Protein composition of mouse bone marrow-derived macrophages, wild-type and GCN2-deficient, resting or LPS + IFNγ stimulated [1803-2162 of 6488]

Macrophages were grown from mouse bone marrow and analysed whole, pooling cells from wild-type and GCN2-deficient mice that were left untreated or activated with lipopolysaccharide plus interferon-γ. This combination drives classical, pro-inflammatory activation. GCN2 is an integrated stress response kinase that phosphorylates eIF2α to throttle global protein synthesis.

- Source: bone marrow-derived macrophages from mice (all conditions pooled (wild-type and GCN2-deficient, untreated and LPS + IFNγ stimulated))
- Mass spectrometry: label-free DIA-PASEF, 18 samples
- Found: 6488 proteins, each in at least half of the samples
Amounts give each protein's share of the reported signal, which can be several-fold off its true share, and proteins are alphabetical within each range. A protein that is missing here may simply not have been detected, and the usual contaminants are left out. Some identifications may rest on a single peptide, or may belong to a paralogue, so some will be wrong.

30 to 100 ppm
Abcc1 (Multidrug resistance-associated protein 1); Acad8 (Isobutyryl-CoA dehydrogenase, mitochondrial); Acap2 (Arf-GAP with coiled-coil, ANK repeat and PH domain-containing protein 2); Acbd3 (Golgi resident protein GCP60); Acin1 (Apoptotic chromatin condensation inducer in the nucleus); Adap2 (Arf-GAP with dual PH domain-containing protein 2); Adrm1 (Proteasomal ubiquitin receptor ADRM1); Adsl (Adenylosuccinate lyase); Aimp2 (Aminoacyl tRNA synthase complex-interacting multifunctional protein 2); Akr1c13 (Aldo-keto reductase family 1 member C13); Akr1e2 (1,5-anhydro-D-fructose reductase); Aldh6a1 (Methylmalonate-semialdehyde/malonate-semialdehyde dehydrogenase [acylating], mitochondrial); Alyref (THO complex subunit 4); Ampd2 (AMP deaminase 2); Ano6 (Anoctamin-6); Antxr2 (Anthrax toxin receptor 2); Apmap (Adipocyte plasma membrane-associated protein); Arfgef2 (Brefeldin A-inhibited guanine nucleotide-exchange protein 2); Arglu1 (Arginine and glutamate-rich protein 1); Arhgap18 (Rho GTPase-activating protein 18); Arhgap9 (Rho GTPase-activating protein 9); Arid1a (AT-rich interactive domain-containing protein 1A); Arl2 (ADP-ribosylation factor-like protein 2); Arl6ip1 (ADP-ribosylation factor-like protein 6-interacting protein 1); Armc8 (Armadillo repeat-containing protein 8); Arpc5l (Actin-related protein 2/3 complex subunit 5-like protein); Arr3 (Arrestin-C); Arrb1 (Beta-arrestin-1); Arsa (Arylsulfatase A).
Atp6ap2 (Renin receptor); Atp6v0d2 (V-type proton ATPase subunit d 2); Atxn2l (Ataxin-2-like protein); B3GNT2 (N-acetyllactosaminide beta-1,3-N-acetylglucosaminyltransferase 2); Babam1 (BRISC and BRCA1-A complex member 1); Bag1 (BAG family molecular chaperone regulator 1); Bag6 (Large proline-rich protein BAG6); Baz1b (Tyrosine-protein kinase BAZ1B); Bccip (BRCA2 and CDKN1A-interacting protein); Bckdha (2-oxoisovalerate dehydrogenase subunit alpha); Bcl10 (B-cell lymphoma/leukemia 10); Bloc1s2 (Biogenesis of lysosome-related organelles complex 1 subunit 2); Bsg (Basigin); C1qa (Complement C1q subcomponent subunit A); Camk2g (Calcium/calmodulin-dependent protein kinase type II subunit gamma); Casp3 (Caspase-3); Cbl (E3 ubiquitin-protein ligase CBL); Cbr3 (Carbonyl reductase [NADPH] 3); Cc2d1a (Coiled-coil and C2 domain-containing protein 1A); Ccdc47 (PAT complex subunit CCDC47); Ccl5 (C-C motif chemokine 5); Ccz1 (Vacuolar fusion protein CCZ1 homolog); Cd200r1 (Cell surface glycoprotein CD200 receptor 1); Cd69 (Early activation antigen CD69); Cd72 (B-cell differentiation antigen CD72); Cdc42bpb (Serine/threonine-protein kinase MRCK beta); Cenpb (Major centromere autoantigen B); Cep170 (Centrosomal protein of 170 kDa); Cers6 (Ceramide synthase 6).
Chd4 (Chromodomain-helicase-DNA-binding protein 4); Chmp1b1 (Charged multivesicular body protein 1B1); Cisd2 (CDGSH iron-sulfur domain-containing protein 2); Clasp2 (CLIP-associating protein 2); Clpp (ATP-dependent Clp protease proteolytic subunit, mitochondrial); Cmas (N-acylneuraminate cytidylyltransferase); Cnih4 (Protein cornichon homolog 4); Cnot2 (CCR4-NOT transcription complex subunit 2); Cnp (2',3'-cyclic-nucleotide 3'-phosphodiesterase); Commd4 (COMM domain-containing protein 4); Commd7 (COMM domain-containing protein 7); Commd9 (COMM domain-containing protein 9); Cops4 (COP9 signalosome complex subunit 4); Cops6 (COP9 signalosome complex subunit 6); Cops7a (COP9 signalosome complex subunit 7a); Coro2a (Coronin-2A); Cox6a1 (Cytochrome c oxidase subunit 6A1, mitochondrial); Cpd (Carboxypeptidase D); Cpsf2 (Cleavage and polyadenylation specificity factor subunit 2); Cpt2 (Carnitine O-palmitoyltransferase 2, mitochondrial); Creld2 (Protein disulfide isomerase Creld2); Crk (Adapter molecule crk); Csf1r (Macrophage colony-stimulating factor 1 receptor); Csnk2b (Casein kinase II subunit beta); Csrp1 (Cysteine and glycine-rich protein 1); Ctbp2 (C-terminal-binding protein 2); Ctdspl2 (CTD small phosphatase-like protein 2); Cul1 (Cullin-1); Dctn4 (Dynactin subunit 4).
Dcun1d1 (DCN1-like protein 1); Dcxr (L-xylulose reductase); Ddx42 (ATP-dependent RNA helicase DDX42); Dennd10 (DENN domain-containing protein 10); Dennd1a (DENN domain-containing protein 1A); Dhdh (Trans-1,2-dihydrobenzene-1,2-diol dehydrogenase); Dhrs7 (Dehydrogenase/reductase SDR family member 7); Diaph2 (Protein diaphanous homolog 2); Dnajc7 (DnaJ homolog subfamily C member 7); Dok1 (Docking protein 1); Dr1 (Protein Dr1); Drap1 (Dr1-associated corepressor); Drg2 (Developmentally-regulated GTP-binding protein 2); Dtx3l (E3 ubiquitin-protein ligase DTX3L); Ebp (3-beta-hydroxysteroid-Delta(8),Delta(7)-isomerase); Edf1 (Endothelial differentiation-related factor 1); Efl1 (Elongation factor-like GTPase 1); Ehbp1l1 (EH domain-binding protein 1-like protein 1); Emd (Emerin); Eml2 (Echinoderm microtubule-associated protein-like 2); Endod1 (Endonuclease domain-containing 1 protein); ENSEMBL:ENSBTAP00000018229; Epb41l1 (Band 4.1-like protein 1); Epn1 (Epsin-1); Erbin (Erbin); Ethe1 (Persulfide dioxygenase ETHE1, mitochondrial); Exoc7 (Exocyst complex component 7); Ezr (Ezrin); Faf2 (FAS-associated factor 2).
Fam162a (Protein FAM162A); Fam50a (Protein FAM50A); Fcgr4 (Low affinity immunoglobulin gamma Fc region receptor III-A); Gaa (Lysosomal alpha-glucosidase); Gabarapl1 (Gamma-aminobutyric acid receptor-associated protein-like 1); Gabarapl2 (Gamma-aminobutyric acid receptor-associated protein-like 2); Galnt2 (Polypeptide N-acetylgalactosaminyltransferase 2); Gar1 (H/ACA ribonucleoprotein complex subunit 1); Gbp3 (Guanylate-binding protein 3); Get4 (Golgi to ER traffic protein 4 homolog); Glmp (Glycosylated lysosomal membrane protein); Glul (Glutamine synthetase); Gmds (GDP-mannose 4,6 dehydratase); Golga7 (Golgin subfamily A member 7); Gpaa1 (GPI-anchor transamidase component GPAA1); Gpd1l (Glycerol-3-phosphate dehydrogenase 1-like protein); Gpx4 (Phospholipid hydroperoxide glutathione peroxidase GPX4); Gstm5 (Glutathione S-transferase Mu 5); H2bc21/H2bc26/H2bu2 (Histone H2B type 2-E); Hibadh (3-hydroxyisobutyrate dehydrogenase, mitochondrial); Hnrnpul1 (Heterogeneous nuclear ribonucleoprotein U-like protein 1); Hs2st1 (Heparan sulfate 2-O-sulfotransferase 1); Hspbp1 (Hsp70-binding protein 1); Hydin (Hydrocephalus-inducing protein); Ifi205a (Interferon-activable protein 205-A); Ifi207 (Interferon-activated gene 207); Igbp1 (Immunoglobulin-binding protein 1); Inf2 (Inverted formin-2); Inpp1 (Inositol polyphosphate 1-phosphatase).
Iqsec1 (IQ motif and SEC7 domain-containing protein 1); Isoc1 (Isochorismatase domain-containing protein 1); Itga4 (Integrin alpha-4); Itgal (Integrin alpha-L); Itgav (Integrin alpha-V); Itsn2 (Intersectin-2); Kif13b (Kinesin family member 13B); Kras (GTPase KRas); Ktn1 (Kinectin); Lactb2 (Endoribonuclease LACTB2); Larp7 (La-related protein 7); Lemd2 (LEM domain-containing protein 2); Lgals8 (Galectin-8); Lgmn (Legumain); Lman1 (Protein ERGIC-53); Lpcat3 (Lysophospholipid acyltransferase 5); Lrrc25 (Leucine-rich repeat-containing protein 25); Lrrc47 (Leucine-rich repeat-containing protein 47); Lrrfip1 (Leucine-rich repeat flightless-interacting protein 1); Lsm2 (U6 snRNA-associated Sm-like protein LSm2); Lsm6 (U6 snRNA-associated Sm-like protein LSm6); Lxn (Latexin); Ly86 (Lymphocyte antigen 86); Man2a1 (Alpha-mannosidase 2); Maoa (Amine oxidase [flavin-containing] A); Mcm2 (DNA replication licensing factor MCM2); Mcm4 (DNA replication licensing factor MCM4); Mcm6 (DNA replication licensing factor MCM6); Meaf6 (Chromatin modification-related protein MEAF6).
Mecr (Enoyl-[acyl-carrier-protein] reductase, mitochondrial); Memo1 (Protein MEMO1); Mgst1 (Microsomal glutathione S-transferase 1); Mon2 (Protein MON2 homolog); Mospd2 (Motile sperm domain-containing protein 2); Mpo (Myeloperoxidase); Mri1 (Methylthioribose-1-phosphate isomerase); Mrpl41 (Large ribosomal subunit protein mL41); Mtrex (Exosome RNA helicase MTR4); Mtx1 (Metaxin-1); Mycbp (c-Myc-binding protein); Myo5a (Unconventional myosin-Va); Naa50 (N-alpha-acetyltransferase 50); Naxd (ATP-dependent (S)-NAD(P)H-hydrate dehydratase); Ndufa2 (NADH dehydrogenase [ubiquinone] 1 alpha subcomplex subunit 2); Ndufa3 (NADH dehydrogenase [ubiquinone] 1 alpha subcomplex subunit 3); Ndufa8 (NADH dehydrogenase [ubiquinone] 1 alpha subcomplex subunit 8); Ndufb5 (NADH dehydrogenase [ubiquinone] 1 beta subcomplex subunit 5, mitochondrial); Ndufb9 (NADH dehydrogenase [ubiquinone] 1 beta subcomplex subunit 9); Ndufs4 (NADH dehydrogenase [ubiquinone] iron-sulfur protein 4, mitochondrial); Nfkb2 (Nuclear factor NF-kappa-B p100 subunit); Nfu1 (NFU1 iron-sulfur cluster scaffold homolog, mitochondrial); Nif3l1 (NIF3-like protein 1); Nipsnap2 (Protein NipSnap homolog 2); Nmi (N-myc-interactor); Nmral1 (NmrA-like family domain-containing protein 1); Nmt1 (Glycylpeptide N-tetradecanoyltransferase 1); Nop2 (Probable 28S rRNA (cytosine-C(5))-methyltransferase); Npepl1 (Probable aminopeptidase NPEPL1).
Nsdhl (Sterol-4-alpha-carboxylate 3-dehydrogenase, decarboxylating); Nsun2 (RNA cytosine C(5)-methyltransferase NSUN2); Nt5dc2 (5'-nucleotidase domain-containing 2); Numbl (Numb-like protein); Nup205 (Nucleoporin 205); Nup62 (Nuclear pore glycoprotein p62); Nup98 (Nuclear pore complex protein Nup96); Ociad1 (OCIA domain-containing protein 1); Osbp (Oxysterol-binding protein 1); Osbpl11 (Oxysterol-binding protein-related protein 11); Osbpl9 (Oxysterol-binding protein-related protein 9); P2rx7 (P2X purinoceptor 7); P4ha1 (Prolyl 4-hydroxylase subunit alpha-1); Pacs1 (Phosphofurin acidic cluster sorting protein 1); Parvb (Beta-parvin); Pcbd2 (4a-hydroxytetrahydrobiopterin dehydratase); Pcmt1 (Protein-L-isoaspartate(D-aspartate) O-methyltransferase); Pdcd5 (Programmed cell death protein 5); Pdcl3 (Phosducin-like protein 3); Pdhx (Pyruvate dehydrogenase protein X component, mitochondrial); Pdp1 ([Pyruvate dehydrogenase [acetyl-transferring]]-phosphatase 1, mitochondrial); Pfas (Phosphoribosylformylglycinamidine synthase); Pfdn6 (Prefoldin subunit 6); Phip (PH-interacting protein); Pid1 (PTB-containing, cubilin and LRP1-interacting protein); Pigs (GPI-anchor transamidase component PIGS); Pip4k2c (Phosphatidylinositol 5-phosphate 4-kinase type-2 gamma); Pmpca (Mitochondrial-processing peptidase subunit alpha); Pofut2 (GDP-fucose protein O-fucosyltransferase 2).
Pold1 (DNA polymerase delta catalytic subunit); Ppm1f (Protein phosphatase 1F); Ppm1g (Protein phosphatase 1G); Ppme1 (Protein phosphatase methylesterase 1); Ppp2r5c (Serine/threonine-protein phosphatase 2A 56 kDa regulatory subunit gamma isoform); Ppp2r5d (Serine/threonine-protein phosphatase 2A 56 kDa regulatory subunit); Ppp3r1 (Calcineurin subunit B type 1); Ppp4c (Serine/threonine-protein phosphatase 4 catalytic subunit); Prcp (Lysosomal Pro-X carboxypeptidase); Preb (Guanine nucleotide-exchange factor SEC12); Prmt5 (Protein arginine N-methyltransferase 5); Prpf3 (U4/U6 small nuclear ribonucleoprotein Prp3); Prpf40a (Pre-mRNA-processing factor 40 homolog A); Prpf6 (Pre-mRNA-processing factor 6); Ptgr2 (Prostaglandin reductase 2); Ptk2 (Focal adhesion kinase 1); Ptp4a2 (Protein tyrosine phosphatase type IVA 2); Pxn (Paxillin); QNG1 (Queuosine 5'-phosphate N-glycosylase/hydrolase); Rab11fip5 (Rab11 family-interacting protein 5); Rab3gap2 (Rab3 GTPase-activating protein non-catalytic subunit); Rabggta (Geranylgeranyl transferase type-2 subunit alpha); Rasa1 (RAS p21 protein activator 1); Rasa4 (Ras GTPase-activating protein 4); Rbm12 (RNA-binding protein 12); Rbms1 (RNA-binding motif, single-stranded-interacting protein 1); Rdh11 (Retinol dehydrogenase 11); Rela (Transcription factor p65); Rer1 (Protein RER1).
Rgs10 (Regulator of G-protein signaling 10); Ric8a (Chaperone Ric-8A); Rnps1 (RNA-binding protein with serine-rich domain 1); Rp2 (Protein XRP2); Rpa1 (Replication protein A 70 kDa DNA-binding subunit); Rps29 (Small ribosomal subunit protein uS14); Rufy1 (RUN and FYVE domain-containing protein 1); Rufy2 (RUN and FYVE domain-containing protein 2); Safb (Scaffold attachment factor B1); Sarnp (SAP domain-containing ribonucleoprotein); Sart1 (U4/U6.U5 tri-snRNP-associated protein 1); Scfd1 (Sec1 family domain-containing protein 1); Scly (Selenocysteine lyase); Sec13 (Protein SEC13 homolog); Sec23a (Protein transport protein Sec23A); Sec63 (Translocation protein SEC63 homolog); Selenbp1 (Methanethiol oxidase); Sephs1 (Selenide, water dikinase 1); Sf3b6 (Splicing factor 3B subunit 6); Sh3glb1 (Endophilin-B1); Shtn1 (Shootin-1); Sigmar1 (Sigma non-opioid intracellular receptor 1); Slc12a4 (Solute carrier family 12 member 4); Slc12a9 (Solute carrier family 12 member 9); Slc16a3 (Monocarboxylate transporter 4); Slc25a22 (Mitochondrial glutamate carrier 1); Slc29a1 (Equilibrative nucleoside transporter 1); Slc2a6 (Solute carrier family 2, facilitated glucose transporter member 6); Slc66a3 (Solute carrier family 66 member 3).
Smarca5 (SWI/SNF-related matrix-associated actin-dependent regulator of chromatin subfamily A member 5); Smarcc1 (SWI/SNF complex subunit SMARCC1); Smc3 (Structural maintenance of chromosomes protein 3); Snrnp40 (U5 small nuclear ribonucleoprotein 40 kDa protein); Spag9 (C-Jun-amino-terminal kinase-interacting protein 4); Spg21 (Maspardin); Sptlc2 (Serine palmitoyltransferase 2); Srp54 (Signal recognition particle subunit SRP54); Srsf9 (Serine/arginine-rich splicing factor 9); Ssbp1 (Single-stranded DNA-binding protein, mitochondrial); Ssr3 (Translocon-associated protein subunit gamma); Stat5a (Signal transducer and activator of transcription 5A); Strn3 (Striatin-3); Stx8 (Syntaxin-8); Supt4h1a/Supt4h1b (Transcription elongation factor SPT4-A); Tbc1d13 (TBC1 domain family member 13); Tbcc (Tubulin-folding cofactor C); Tbxas1 (Thromboxane-A synthase); Tfe3 (Transcription factor E3); Tfip11 (Tuftelin-interacting protein 11); Thumpd1 (THUMP domain-containing protein 1); Timm50 (Mitochondrial import inner membrane translocase subunit TIM50); Tmed7 (Transmembrane p24-trafficking protein 7); Tmem256 (Transmembrane protein 256); Tnfaip8 (Tumor necrosis factor alpha-induced protein 8); Tnfaip8l2 (Tumor necrosis factor alpha-induced protein 8-like protein 2); Tollip (Toll-interacting protein); Tomm22 (Mitochondrial import receptor subunit TOM22 homolog); Tomm34 (Mitochondrial import receptor subunit TOM34).
Tomm40 (Mitochondrial import receptor subunit TOM40 homolog); Tomm70 (Mitochondrial import receptor subunit TOM70); Tor4a (Torsin-4A); Trafd1 (TRAF-type zinc finger domain-containing protein 1); Trappc6b (Trafficking protein particle complex subunit 6B); Trim14 (Tripartite motif-containing protein 14); Trim21 (E3 ubiquitin-protein ligase TRIM21); Trip10 (Cdc42-interacting protein 4); Trip12 (E3 ubiquitin-protein ligase TRIP12); Tsg101 (Tumor susceptibility gene 101 protein); Ttll12 (Tubulin--tyrosine ligase-like protein 12); Uba5 (Ubiquitin-like modifier-activating enzyme 5); Uba6 (E1 ubiquitin-activating enzyme); Ubap2l (Ubiquitin-associated protein 2-like); Ube2z (Ubiquitin-conjugating enzyme E2 Z); Ubl5 (Ubiquitin-like protein 5); Ubqln1 (Ubiquilin-1); Ubxn1 (UBX domain-containing protein 1); Uchl5 (Ubiquitin carboxyl-terminal hydrolase isozyme L5); Usf1 (Upstream stimulatory factor 1); Usp15 (Ubiquitin carboxyl-terminal hydrolase 15); Usp7 (Ubiquitin carboxyl-terminal hydrolase 7); Vbp1 (Prefoldin subunit 3); Vps26b (Vacuolar protein sorting-associated protein 26B); Vps26c (Vacuolar protein sorting-associated protein 26C); Vps33a (Vacuolar protein sorting-associated protein 33A); Vps35l (VPS35 endosomal protein-sorting factor-like); Vps41 (Vacuolar protein sorting-associated protein 41 homolog); Vps51 (Vacuolar protein sorting-associated protein 51 homolog).
Vti1b (Vesicle transport through interaction with t-SNAREs 1B homolog); Washc1 (WASH complex subunit 1); Wdfy2 (WD repeat and FYVE domain-containing protein 2); Wdr26 (WD repeat-containing protein 26); Wdr48 (WD repeat-containing protein 48); Wdr81 (WD repeat-containing protein 81); Xaf1 (XIAP-associated factor 1); Xiap (E3 ubiquitin-protein ligase XIAP); Xpo7 (Exportin-7); Xrn2 (5'-3' exoribonuclease 2); Yipf5 (Protein YIPF5); Ythdf3 (YTH domain-containing family protein 3).